== Mus musculus Solute carrier family 25 member 35 (Slc25a35) [Q5SWT3] ==

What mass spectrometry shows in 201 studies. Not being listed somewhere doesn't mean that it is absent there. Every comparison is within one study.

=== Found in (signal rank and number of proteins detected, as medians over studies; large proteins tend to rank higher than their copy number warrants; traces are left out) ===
- gastric epithelial cells	#470 of 4400 (1 study)
- proximal colon	#580 of 5900 (1 study)
- brown adipose tissue	#520 of 3800 (12 studies, middle half 430 to 730)
- EpH4 cells	#380 of 1800 (1 study)
- pancreas	#620 of 4800 (4 studies, 360 to 850)
- distal colon	#810 of 6000 (1 study)
- adipose tissue	#870 of 6500 (1 study)
- Paneth cells	#1000 of 4600 (1 study)
- intestinal epithelial cells	#1300 of 7300 (1 study)
- full-grown oocytes	#980 of 3800 (2 studies, 660 to 1300)
- mini-oocytes	#1300 of 6000 (1 study)
- Paneth cells (Mus musculus with Salmonella enterica)	#1200 of 4600 (1 study)
- late 2-cell embryo	#1300 of 5200 (2 studies, 1000 to 1600)
- stomach	#1600 of 7700 (3 studies, 1600 to 5700)
- colon epithelium (Mus musculus with Citrobacter rodentium)	#1500 of 6300 (1 study)
- germinal vesicle oocytes	#1100 of 3800 (2 studies, 830 to 1500)
- lacrimal gland	#720 of 1500 (1 study)
- colon epithelial cells	#1400 of 5800 (4 studies, 560 to 3600)
- alveolar type 2 cells	#1200 of 3700 (1 study)
- ileum	#1500 of 6100 (1 study)
- MII oocytes	#1400 of 5200 (3 studies, 1000 to 1700)
- late 1-cell embryo	#1400 of 5200 (2 studies, 1200 to 1700)
- large intestine	#1700 of 7300 (1 study)
- 1-cell embryo	#800 of 1500 (1 study)
- mesangial cells	#1200 of 3500 (1 study)
- morula	#1200 of 3500 (2 studies, 870 to 1600)
- submandibular gland	#1300 of 3900 (1 study)
- oocytes	#1100 of 2800 (4 studies, 640 to 1200)
- cecum	#1400 of 4200 (1 study)
- metaphase II oocytes	#890 of 1600 (1 study)
- oocytes and preimplantation embryos	#1200 of 2600 (1 study)
- epididymal white adipose tissue	#1800 of 6200 (3 studies, 1100 to 3000)
- glomeruli	#2300 of 9700 (1 study)
- 2-cell embryo	#1100 of 1800 (2 studies, 750 to 1400)
- glomerulus	#1700 of 4200 (3 studies, 1600 to 2200)
- kidney tubules	#2000 of 6100 (2 studies)
- sperm	#1700 of 4200 (3 studies, 1000 to 2000)
- kidney	#1900 of 5200 (21 studies, middle half 1400 to 2300)
- skeletal muscle fibers	#1200 of 1800 (1 study)
- colon	#1600 of 3700 (10 studies, middle half 1400 to 2500)
- subcutaneous white adipose tissue	#2100 of 6100 (3 studies, 1300 to 2900)
- aorta	#1800 of 4400 (3 studies, 1400 to 2100)
- 8-cell embryo	#1400 of 2400 (3 studies, 710 to 1600)
- cardiomyocytes	#2100 of 5800 (2 studies, 1500 to 2800)
- subcutaneous adipose tissue	#2200 of 6200 (2 studies, 1900 to 2600)
- thoracic aorta	#2500 of 7900 (1 study)
- 4-cell embryo	#1300 of 2000 (3 studies, 770 to 1500)
- sublingual gland	#1800 of 3900 (1 study)
- testis	#2700 of 8400 (3 studies, 1100 to 5800)
- lung	#2300 of 5800 (13 studies, middle half 2200 to 3000)
- gonadal adipose tissue	#2500 of 6400 (1 study)
- podocytes	#1900 of 3500 (1 study)
- blastocyst	#2300 of 5100 (2 studies, 2000 to 2600)
- heart	#2200 of 4500 (11 studies, middle half 2000 to 2600)
- visceral adipose tissue	#2600 of 6300 (2 studies, 2600 to 2700)
- retina	#2300 of 4500 (7 studies, 740 to 3700)
- heart left ventricle	#2400 of 5000 (1 study)
- pancreatic islets	#3200 of 8400 (3 studies, 1900 to 3300)
- quadriceps muscle	#2200 of 4200 (2 studies, 1300 to 3200)
- colon (Mus musculus with Citrobacter rodentium)	#2400 of 4700 (1 study)
- soleus muscle	#2500 of 4900 (4 studies, 2200 to 3000)
- left ventricle	#2500 of 5000 (2 studies, 2100 to 2900)
- IMG microglial cells	#3200 of 8100 (1 study)
- small intestine epithelium	#2500 of 4900 (1 study)
- prostate	#2000 of 3100 (2 studies, 1900 to 2100)
- forebrain	#3200 of 7600 (1 study)
- brain endothelial cells	#2900 of 5500 (3 studies, 2900 to 3800)
- bone marrow inflammatory monocytes	#3300 of 6700 (1 study)
- gastrocnemius muscle	#2800 of 4300 (2 studies, 2000 to 3500)
- ovary	#3600 of 6900 (2 studies, 2400 to 4700)
- neural retina	#3500 of 6200 (2 studies, 2800 to 4200)
- gonadal white adipocytes	#3900 of 7600 (1 study)
- intestine	#4100 of 8000 (1 study)
- sciatic nerve	#3900 of 7000 (3 studies, 3200 to 4200)
- kidney glomerulus	#4400 of 8800 (1 study)
- skeletal muscle	#3700 of 6200 (2 studies, 2600 to 4700)
- paw skin	#4000 of 6900 (2 studies, 3700 to 4300)
- hippocampus	#4000 of 6800 (3 studies, 3600 to 4400)
- Th2 cells	#4100 of 7100 (1 study)
- prefrontal cortex	#3900 of 6200 (1 study)
- dorsal root ganglion	#4600 of 8800 (2 studies, 4600 to 4700)
- microglia	#4300 of 7400 (3 studies, 3900 to 4800)
- spleen	#4600 of 8300 (5 studies, 3600 to 6300)
- cortex	#4200 of 6700 (1 study)
- liver	#4500 of 7400 (6 studies, 2000 to 5400)
- liver sinusoidal endothelial cells	#4200 of 6500 (1 study)
- brain	#4600 of 7500 (9 studies, middle half 3800 to 5000)
- primary neurons	#5200 of 9200 (1 study)
- spinal cord macrophages	#5000 of 8400 (1 study)
- small intestine	#4700 of 6900 (1 study)
- CD8+ T cells	#4900 of 7400 (2 studies, 4500 to 5200)
- MIN6 cells	#5200 of 8300 (1 study)
- cerebral cortex	#5300 of 8600 (1 study)
- thalamus	#5900 of 8800 (1 study)

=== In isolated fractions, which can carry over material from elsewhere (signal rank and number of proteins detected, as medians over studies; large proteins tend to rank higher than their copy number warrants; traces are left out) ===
- brown adipose tissue, mitochondria	#200 of 1100 (6 studies, 160 to 490)
- heart, mitochondria	#420 of 3000 (1 study)
- kidney tubular epithelial cells, mitochondria	#350 of 1400 (1 study)
- lung, integral membranes	#460 of 2200 (1 study)
- kidney, extracted fraction	#520 of 2300 (1 study)
- retina photoreceptor segments, photoreceptor segments	#650 of 3000 (1 study)
- brown adipocytes, mitochondria	#770 of 3200 (1 study)

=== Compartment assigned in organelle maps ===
- mitochondrion	liver

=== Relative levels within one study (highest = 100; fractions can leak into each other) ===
- mesangial cells 100, podocytes 35, glomerular endothelial cells 12
- kidney 100, liver 29, brain 26
- kidney 100, lung 77
- kidney 100, brain 43, liver 37
- stomach 100, large intestine 89, subcutaneous white adipose tissue 69, gonadal adipose tissue 53, down to brain 12

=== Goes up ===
- biceps femoris muscle of young mice; voluntary wheel running vs sedentary, female mice at ZT4: 1.8-fold (n=3)
- kidney of 21-month-old male C57BL/6J mice; young plasma sEV injection vs PBS injection: 1.3-fold (n=4)
- kidney of C57BL/6J mice; 4 weeks vs 1 week of age: 5.2-fold (n=10)
- livers of adult female mice after 24 h fasting; hepatocyte Tsc1 knockout vs wild type: 1.4-fold (n=4)
- livers of adult female mice after 24 h fasting; hepatocyte Tsc1 knockout with RagA GTP vs wild type: 1.3-fold (n=4)
- lung of adult male C57BL/6 mice; LPS plus insulin vs saline control: quantified only in LPS + insulin (n=3)
- allograft tumors of mouse melanoma cells grown in C57BL/6 mice; Ndufs4 knockout vs non-targeting control: 2.2-fold (n=4)
- oocytes isolated from mouse ovaries; postnatal day 5 vs day 2: 5.7-fold (n=6)
- oocytes isolated from mouse ovaries; postnatal day 15 vs day 10: 1.8-fold (n=6)
- oocytes isolated from mouse ovaries; postnatal day 21 vs day 15: 1.6-fold (n=6)
- subcutaneous white adipose tissue of male C57BL/6J mice; cold (5 °C) vs thermoneutral (30 °C), 3 weeks: 3.4-fold (n=5)
- white adipose tissue of mice; 5% protein vs 20% protein diet, both high-carbohydrate, wild type: 2.2-fold (n=4)

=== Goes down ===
- primary B cells from mouse lymph nodes, activated in culture; LPS + IL-4 stimulation vs naive: 12-fold (n=3)
- CD19+ B cells sorted from lymph nodes of adult C57BL/6 mice; LPS and IL-4 (24 h) vs naive: 2.3-fold (n=3)
- B cells purified from lymph nodes of adult C57BL/6 mice; anti-CD40 (40 h) vs naive: 2.2-fold (n=3)
- B cells purified from lymph nodes of adult C57BL/6 mice; anti-IgM (40 h) vs naive: 12-fold (n=3)
- B cells purified from lymph nodes of adult C57BL/6 mice; anti-IgM + anti-CD40 (40 h) vs naive: 19-fold (n=3)
- B cells purified from lymph nodes of adult C57BL/6 mice; anti-IgM + anti-CD40 + IL-4 (40 h) vs naive: 18-fold (n=3)
- B cells purified from lymph nodes of adult C57BL/6 mice; anti-IgM + IL-4 (40 h) vs naive: 6.2-fold (n=3)
- blastocysts from C57BL/6J female x PWK/PhJ male mice, cultured in vitro from 8-cell embryos vs full-grown oocytes of C57BL/6J female mice; blastocyst vs full-grown oocyte: 3.7-fold (n=2)
- interscapular brown adipose tissue of mice; high-fat diet vs normal chow diet: 1.5-fold (n=4)
- CD8+ T cells from wild-type mice; CD3/CD28 stimulation for 48 h vs not stimulated, Foxk1 knockout: 1.9-fold (n=4)
- isolated colonic epithelial cells of mice; Citrobacter rodentium infection (14 days) vs uninfected, in epithelial Dhps-deleted mice: 2.1-fold (n=3)
- isolated colonic epithelial cells of mice; epithelial Dhps deletion vs floxed control, both infected with Citrobacter rodentium: 2.1-fold (n=3)
- EpCAM+ colonic epithelial cells sorted from distal colon of C57BL/6 mice; wild-type C. rodentium-attached cells (6 dpi) vs uninfected: 1.8-fold (n=3)
- EpCAM+ colonic epithelial cells sorted from distal colon of C57BL/6 mice; CRM12 C. rodentium-attached cells (6 dpi) vs uninfected: 1.5-fold (n=3)
- in vitro activated cytotoxic T lymphocytes from mouse, maintained in IL-2; Usp30 knockout vs wild type, IL-2 maintained: 2.5-fold (n=4)
- in vitro activated cytotoxic T lymphocytes from mouse, maintained in IL-2; Usp30 knockout vs wild type, both restimulated with anti-CD3 for 4.5 h: 2.1-fold (n=4)
- in vitro activated cytotoxic T lymphocytes from mouse, maintained in IL-2; Usp30 knockout vs wild type, both restimulated with anti-CD3 for 4.5 h plus cycloheximide: 2.8-fold (n=4)
- epididymal visceral white adipose tissue of mice; 4 weeks high-fat diet then 4 weeks chow vs 8 weeks regular chow: 6.9-fold (n=5)
- heart tissue of mice; heterozygous Chchd10 mutant knock-in vs wild type: 1.7-fold (n=4)
- heart of young mice; cardiac-specific Cox10 knockout vs wild type: 1.4-fold (n=5)
- NP-40 soluble fraction of left ventricles of 14-17 week old mice; Rbm20 P635L knock-in vs wild type: 1.4-fold (n=6)
- NP-40 soluble fraction of left ventricles of 14-17 week old mice; Rbm20 R636Q knock-in vs wild type: 1.7-fold (n=6)
- kidney of mice with hepatocyte-specific Uox deletion and control mice; liver-specific Uox knockout vs control: 1.5-fold (n=6)
- Lin-negative leukemia stem cells sorted from spleens of leukemic mice; Slc6a6 (TauT) knockout vs wild type: 1.5-fold (n=5)
- liver of mice; high-fat diet vs normal chow diet: 1.8-fold (n=8)
- lung tissue of mice; bleomycin vs saline, in Vcan heterozygous mice: 1.6-fold (n=3)
- lung of adult C57BL/6J mice; bleomycin (21 days) vs PBS, in wild type: 1.4-fold (n=3)
- cultured primary mouse mast cells; IL-4 and IL-33 vs untreated: 1.6-fold (n=4)
- oocyte-like cells (mini-oocytes) induced in culture from mouse embryonic stem cells vs fully grown oocytes collected from ovaries of mice; 4F mini-oocytes (day 21) vs in vivo fully grown oocytes: 2.6-fold (n=3)
- oocyte-like cells (mini-oocytes) induced in culture from mouse embryonic stem cells vs fully grown oocytes collected from ovaries of mice; 8F mini-oocytes (day 21) vs in vivo fully grown oocytes: 2-fold (n=3)
- proximal colon of mice; treated vs untreated: 1.5-fold (n=8)
- visceral white adipose tissue of adult male C57BL/6 mice; high-fat diet vs control diet: 1.5-fold (n=6)

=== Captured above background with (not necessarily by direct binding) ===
- streptavidin pull-downs of mitochondrial proximity-labeled proteins from dissociated kidney cells of healthy C57BL/6 mice; photocatalyst CAT-S labeling vs no-catalyst control: 3.4-fold (n=3)

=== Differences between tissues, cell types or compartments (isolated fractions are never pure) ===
- Mus musculus; cTECs vs mTECs: 1.7-fold lower (n=3)
- Mus musculus mitochondria; heart vs brown adipose tissue: 21-fold lower (n=5)
- Mus musculus; kidney vs brain: 3.8-fold higher (n=2)
- Mus musculus; kidney vs brain: 2.3-fold higher (n=2)
- Mus musculus nuclear extract; kidney vs liver, ZT10: quantified only in Kidney ZT10 (n=3)
- Mus musculus; lung vs kidney: 1.5-fold lower (n=3)
- Mus musculus; mesangial cells vs endothelial cells: 7.5-fold higher (n=5)
- Mus musculus; podocytes vs endothelial cells: 2.8-fold higher (n=5)
- Mus musculus; outer nuclear layer vs photoreceptor segments, in control mice: 6.8-fold lower (n=6)